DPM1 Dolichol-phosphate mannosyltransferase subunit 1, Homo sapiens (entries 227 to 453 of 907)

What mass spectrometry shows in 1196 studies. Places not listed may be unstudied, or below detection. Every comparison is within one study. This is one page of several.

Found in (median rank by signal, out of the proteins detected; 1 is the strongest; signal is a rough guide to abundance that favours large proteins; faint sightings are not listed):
- umbilical vein endothelial cells  #1500 of 5600 (4 studies, 1100 to 1800)
- HepG2 cells  #1500 of 5800 (21 studies, middle half 1300 to 1800)
- A549 cells  #1600 of 6300 (25 studies, middle half 1200 to 2100)
- CD8+ T cell clones  #1100 of 2800 (1 study)
- NCI-H1975 cells  #1500 of 5500 (2 studies, 1300 to 1700)
- SK-MEL-28 cells  #1700 of 7000 (2 studies, 860 to 2500)
- monocytes (Homo sapiens with Zika virus)  #1100 of 2800 (1 study)
- BEAS-2B cells  #1500 of 5200 (2 studies, 1400 to 1500)
- osteoblasts  #1700 of 7100 (1 study)
- LS174T cells  #1600 of 6000 (1 study)
- giant cell tumor of bone cells  #1700 of 7000 (1 study)
- ovarian tumor  #1700 of 7300 (3 studies, 1300 to 2300)
- granulosa cells  #1300 of 4000 (4 studies, 700 to 2400)
- A431 cells  #1800 of 7900 (3 studies, 1300 to 2100)
- teratoma  #1200 of 3400 (1 study)
- THP-1 macrophages (Homo sapiens with Vaccinia virus)  #1700 of 7200 (1 study)
- iPSC-derived neural cells  #1800 of 8300 (1 study)
- ChiPS4 cells  #1300 of 3900 (1 study)
- THP-1 macrophages  #1400 of 4800 (8 studies, middle half 1000 to 1700)
- SK-N-SH cells (Homo sapiens with West Nile virus)  #1200 of 3200 (1 study)
- craniopharyngioma  #1200 of 3600 (1 study)
- liver spheroids  #1600 of 5900 (1 study)
- breast tumor  #1300 of 4100 (7 studies, 870 to 2100)
- C1R cells  #970 of 2200 (1 study)
- H4 neuroglioma cells  #1200 of 3500 (1 study)
- urothelial tumoroids  #1300 of 3800 (1 study)
- intermediate monocytes  #1300 of 4100 (1 study)
- gingival epithelial cells  #690 of 1100 (1 study)
- K562 cells  #1600 of 6200 (20 studies, middle half 1100 to 2400)
- MNT-1 cells  #1600 of 5800 (2 studies, 1400 to 1800)
- iris  #1100 of 2800 (1 study)
- H4 cells  #1500 of 5100 (1 study)
- air-liquid interface bronchial epithelial cultures (Homo sapiens with Rhinovirus C)  #910 of 1900 (1 study)
- tumor pericytes  #1600 of 5600 (1 study)
- THP-1 cells  #1400 of 4400 (17 studies, middle half 1200 to 1800)
- SNU-387 cells  #1700 of 6300 (2 studies, 1200 to 2200)
- A549 cells (Homo sapiens with Human adenovirus C serotype 5)  #1600 of 5600 (1 study)
- T-ALL cells  #1800 of 7500 (1 study)
- cervical squamous cell carcinoma cells  #1700 of 6300 (1 study)
- fibroblasts (Homo sapiens with Human betaherpesvirus 5)  #1700 of 6900 (1 study)
- LP-1 cells  #1900 of 8100 (1 study)
- microglia  #1800 of 7200 (1 study)
- SK-N-SH cells (Homo sapiens with Severe acute respiratory syndrome coronavirus 2)  #1400 of 4600 (1 study)
- mesangial cells  #1700 of 6800 (1 study)
- chronic lymphocytic leukemia cells  #1300 of 3800 (3 studies, 700 to 1500)
- LS180 cells  #2200 of 11000 (1 study)
- Merkel cell carcinoma xenograft tumor (Homo sapiens with Mus musculus)  #2200 of 11000 (1 study)
- iPSC-derived astrocytes (Homo sapiens with JC polyomavirus)  #1900 of 7600 (1 study)
- cerebral organoids  #1700 of 6100 (7 studies, 830 to 4300)
- MOLM-13 cells  #1600 of 5800 (3 studies, 1200 to 2400)
- SCC-25 cells  #1200 of 3300 (1 study)
- iPSC-derived myoblasts  #1600 of 5700 (1 study)
- peripheral blood mononuclear cells  #1700 of 6100 (4 studies, 1000 to 1900)
- RERF-LC-KJ cells  #1200 of 3300 (1 study)
- bone marrow mesenchymal stromal cells  #1500 of 4800 (2 studies, 1200 to 1800)
- amniotic fluid cells  #1100 of 2700 (1 study)
- U2OS cells  #1500 of 4800 (20 studies, middle half 1000 to 1800)
- olfactory mucosa  #1200 of 3300 (1 study)
- head and neck squamous cell carcinoma tumor  #2100 of 9200 (1 study)
- PNT1A cells  #1600 of 5300 (1 study)
- brain microvascular endothelial cells  #1500 of 4900 (5 studies, 1100 to 1500)
- LX-2 cells  #1900 of 7300 (2 studies, 1400 to 2300)
- ReN-derived astrocytes  #1000 of 2300 (1 study)
- GP2d cells  #1700 of 6200 (1 study)
- myotubes  #1100 of 2500 (3 studies, 1000 to 2000)
- mature monocyte-derived dendritic cells (Homo sapiens with human herpesvirus 1)  #1300 of 3800 (1 study)
- medulloblastoma  #1900 of 7700 (2 studies, 1500 to 2300)
- CD4+CCR6+ T cells  #1600 of 5000 (1 study)
- OE33 cells  #1600 of 5500 (1 study)
- HD-MB03 cells  #1500 of 4300 (2 studies, 1300 to 1600)
- peripheral blood leukemia cells  #1700 of 5600 (3 studies, 1600 to 1800)
- KM12 cells  #1600 of 5500 (2 studies, 1600 to 1700)
- NCI-H838 cells  #1200 of 3100 (1 study)
- SK-N-SH cells  #1300 of 3300 (1 study)
- Kasumi-1 cells  #1600 of 5200 (2 studies, 1000 to 2200)
- HCT116 cells  #1700 of 5700 (29 studies, middle half 1100 to 2100)
- liver  #1500 of 4800 (18 studies, middle half 1200 to 1700)
- blood  #1300 of 3400 (1 study)
- hepatocytes  #1300 of 3500 (7 studies, 990 to 1800)
- SCC61 cells  #1300 of 3300 (1 study)
- pancreatic ductal adenocarcinoma xenograft (Homo sapiens with Mus musculus)  #1200 of 2800 (1 study)
- bone marrow stromal stem cells  #1400 of 3700 (1 study)
- lentoid bodies  #2100 of 8700 (1 study)
- B-ALL cells  #960 of 1800 (1 study)
- peripheral blood AML blasts  #1700 of 5500 (1 study)
- VCaP cells  #1800 of 6300 (2 studies, 1100 to 2400)
- osteosarcoma cells  #1900 of 7100 (1 study)
- BLM cells  #2000 of 7700 (1 study)
- skin mast cells  #1200 of 2900 (1 study)
- SK-N-BE(2)-C cells  #1600 of 4700 (1 study)
- HSC-6 cells  #1300 of 3200 (1 study)
- pericytes (Homo sapiens with Human immunodeficiency virus 1 with Severe acute respiratory syndrome coronavirus 2)  #1800 of 6500 (1 study)
- SKOV3-IP1 cells  #1800 of 6300 (1 study)
- jejunal enterocytes  #1800 of 6200 (1 study)
- HaCaT cells  #1600 of 4900 (6 studies, 900 to 3600)
- RPE1 cells  #1500 of 4600 (3 studies, 890 to 1900)
- iPSC-derived neuronal cells  #2000 of 7600 (1 study)
- SK-N-SH cells (Homo sapiens with Japanese encephalitis virus)  #1300 of 3200 (1 study)
- retinal pigment epithelium  #1900 of 7100 (1 study)
- C3A cells  #1300 of 3400 (1 study)
- gastric cancer cell lines  #2000 of 7500 (1 study)
- hESC-derived organoids  #1900 of 7200 (1 study)
- cardiac fibroblasts  #1300 of 3200 (2 studies, 1000 to 1600)
- iPSC-derived cardioids  #1600 of 4600 (1 study)
- HFFF-TERT fibroblasts (Homo sapiens with human cytomegalovirus)  #1700 of 5800 (1 study)
- low-grade serous ovarian carcinoma cell lines  #1700 of 5500 (1 study)
- HL-60 cells  #1700 of 5500 (4 studies, 1200 to 3600)
- placenta barrier model  #1900 of 7000 (1 study)
- midbrain organoids  #1800 of 6300 (1 study)
- patient-derived tumoroids  #1900 of 6600 (1 study)
- Huh7 cells (Homo sapiens with Severe acute respiratory syndrome coronavirus 2)  #1800 of 5900 (2 studies, 980 to 2600)
- HFF cells infected with parasites (Toxoplasma gondii with Homo sapiens)  #1500 of 4000 (1 study)
- PC-3 cells  #1900 of 6600 (8 studies, middle half 1600 to 2100)
- NCI-H23 cells  #1800 of 6100 (2 studies, 1200 to 2400)
- iPSC-derived cortical neurons  #1700 of 5500 (2 studies, 1500 to 1900)
- pancreatic duct-like organoids  #1700 of 5200 (2 studies, 1300 to 2000)
- vertebra bone marrow  #1700 of 5400 (1 study)
- KYSE-270 cells  #2100 of 8300 (1 study)
- nasal mucosa  #1500 of 4000 (1 study)
- 2-cell embryo  #1900 of 6100 (1 study)
- colorectal tumor  #1500 of 4000 (5 studies, 930 to 2100)
- ovarian carcinoma  #1600 of 4400 (1 study)
- D283 Med cells  #2300 of 9600 (1 study)
- meningioma  #1100 of 2100 (1 study)
- colon organoids  #1800 of 5400 (2 studies, 1500 to 2000)
- CD34+ bone marrow cells  #1500 of 4100 (1 study)
- iPSC-derived cardiac cells  #2000 of 6800 (1 study)
- stem cell-derived cerebral organoids  #1800 of 5600 (1 study)
- pancreatic β-like cell spheroids  #1200 of 2400 (1 study)
- adipose tissue mast cells  #1300 of 3000 (1 study)
- acute myeloid leukemia cells  #1600 of 4300 (1 study)
- jejunal mucosa  #1900 of 6400 (1 study)
- MDA-MB-468 cells  #1800 of 5600 (5 studies, 1700 to 2500)
- iPS cells  #1500 of 3800 (4 studies, 1300 to 1600)
- MEL202 R625G-DEG cells  #2100 of 7900 (1 study)
- NBL-S cells  #1500 of 3900 (1 study)
- HPNE cells  #1700 of 4900 (1 study)
- keratinocytes  #1500 of 4100 (6 studies, 820 to 2500)
- AMO-1 cells  #1800 of 5300 (1 study)
- valve interstitial cells  #2100 of 7600 (1 study)
- breast  #2000 of 6600 (2 studies)
- EGI-1 cells  #1900 of 5800 (1 study)
- telencephalic organoids  #1900 of 5900 (1 study)
- anterior lens capsule  #1800 of 5500 (1 study)
- Hs 578T cells  #1800 of 5600 (2 studies, 1100 to 2500)
- hepatocyte spheroids  #1400 of 3200 (3 studies, 880 to 1900)
- pericytes (Homo sapiens with Severe acute respiratory syndrome coronavirus 2)  #2000 of 6500 (1 study)
- synovial fibroblasts  #1900 of 6000 (1 study)
- kidney  #1500 of 3600 (6 studies, 1100 to 2100)
- SK-N-BE(2) cells (Homo sapiens with Human alphaherpesvirus 3)  #1900 of 5600 (1 study)
- MIA PaCa-2 cells  #1900 of 6100 (9 studies, middle half 1600 to 2400)
- RT-112 cells  #1300 of 2600 (1 study)
- BT-549 cells  #1900 of 5900 (4 studies, 580 to 2400)
- VM-Cub-1 cells  #1200 of 2400 (1 study)
- AGS cells  #1800 of 5300 (3 studies, 1600 to 1800)
- ML-2 cells  #1900 of 5800 (1 study)
- retina  #1600 of 4100 (2 studies, 1200 to 2000)
- OMM2.3 cells  #1400 of 3300 (1 study)
- olfactory neuroepithelial cells  #1400 of 2900 (1 study)
- Huh7 cells (Homo sapiens with Dengue virus)  #1100 of 1800 (1 study)
- SNU-C5 cells (Homo sapiens with Escherichia coli)  #2400 of 9100 (1 study)
- CD8+ T cells  #1300 of 2800 (2 studies, 940 to 1700)
- MelJuSo cells  #1800 of 5000 (2 studies, 960 to 2600)
- Hs 766T cells  #1300 of 2700 (1 study)
- MOLT-4 cells  #1900 of 5600 (2 studies, 1300 to 2400)
- colon  #1700 of 4400 (5 studies, 1400 to 3100)
- MFM223 and MDA-MB-231 cells  #2100 of 6900 (1 study)
- CaOV3 cells  #1800 of 5000 (1 study)
- pluripotent stem cell-derived neurons  #1600 of 4100 (1 study)
- fibroblasts (Homo sapiens with human cytomegalovirus)  #2100 of 6600 (1 study)
- Ishikawa cells  #1900 of 5400 (2 studies, 1700 to 2000)
- cytotrophoblast progenitor cells  #1400 of 2900 (1 study)
- germinal vesicle oocytes  #2000 of 6000 (1 study)
- myospheres  #1300 of 2500 (1 study)
- temporal cortex  #1800 of 4800 (2 studies, 1600 to 1900)
- THP-1 cells (Homo sapiens with Mycobacterium marinum)  #1400 of 3100 (1 study)
- pancreatic tumor  #2300 of 8200 (2 studies, 2200 to 2500)
- T2 cells  #1800 of 4700 (1 study)
- blood neutrophils  #1600 of 4000 (7 studies, 1300 to 2200)
- Caki-2 cells  #1500 of 3300 (1 study)
- trophoblast stem cells  #1900 of 5200 (2 studies, 1200 to 2500)
- SK-HEP-1 cells  #1600 of 3600 (1 study)
- metastatic tumor  #1200 of 2100 (1 study)
- epidermal keratinocytes  #1500 of 3400 (2 studies, 1100 to 2000)
- stratum corneum  #1500 of 3500 (1 study)
- skin  #1700 of 4200 (6 studies, 860 to 2400)
- MDA-MB-231 cells  #1800 of 4700 (33 studies, middle half 1500 to 2000)
- A-498 cells  #1900 of 5300 (2 studies, 1700 to 2200)
- bone marrow plasma cells  #1800 of 4900 (2 studies, 1300 to 2400)
- transplanted colon organoids  #1800 of 4700 (1 study)
- cancer cell lines  #2200 of 6900 (2 studies, 1800 to 2600)
- sonicate fluid  #1400 of 2700 (1 study)
- LUHMES cells  #1800 of 4700 (2 studies, 1200 to 2400)
- HMEC-1 cells  #1500 of 3300 (1 study)
- monocyte-derived mature dendritic cells (Homo sapiens with Human alphaherpesvirus 1)  #1600 of 3900 (1 study)
- MUTZ-3 cells  #1700 of 4200 (1 study)
- HPAF-II cells  #1500 of 3400 (2 studies, 1000 to 2100)
- lung tumor  #1800 of 4700 (5 studies, 650 to 2500)
- SNU-C5 cells  #2400 of 8000 (1 study)
- Panc 10.05 cells  #2000 of 5500 (1 study)
- NT2-D1 cells  #1900 of 4800 (1 study)
- SGBS preadipocytes  #1400 of 2600 (1 study)
- pancreatic tumor epithelium  #1500 of 3200 (1 study)
- H1944 cells  #1400 of 2700 (1 study)
- NCI-H2030 cells  #2000 of 5600 (2 studies, 1100 to 2900)
- BJ fibroblasts  #1300 of 2500 (1 study)
- NALM-6 cells  #2400 of 8100 (1 study)
- Huh7 xenograft tumor (Homo sapiens with Mus musculus)  #1800 of 4400 (1 study)
- HUVEC-CS cells  #2100 of 5900 (1 study)
- A673 cells  #2100 of 5900 (2 studies, 1800 to 2400)
- hTERT RPE-1 cells  #2300 of 7100 (3 studies, 1300 to 2300)
- naive T cells  #2000 of 5400 (1 study)
- UMRC-2 cells  #1300 of 2400 (1 study)
- mature monocyte-derived dendritic cells (Homo sapiens with human herpesvirus 2)  #1700 of 3800 (1 study)
- AML cells  #2100 of 5800 (4 studies, 1400 to 3500)
- HAP1 cells  #2300 of 7100 (10 studies, middle half 1600 to 2500)
- SCaBER cells  #2000 of 5400 (1 study)
- coronary artery endothelial cells  #1700 of 3900 (4 studies, 960 to 2900)
- colon mucosa  #1800 of 4600 (2 studies, 1400 to 2300)
- LM3 cells  #2000 of 5300 (1 study)
- DLD-1 cells  #1800 of 4200 (8 studies, middle half 1200 to 2100)
- pancreatic neuroendocrine neoplasm  #2300 of 7000 (1 study)
- skull  #1800 of 4200 (2 studies, 1500 to 2100)
- SEM cells  #2500 of 8100 (1 study)
- ARPE-19 cells  #2200 of 6600 (2 studies, 1800 to 2600)
- regulatory T cells  #1500 of 3100 (1 study)
- adipose-derived stem cells  #1500 of 3100 (1 study)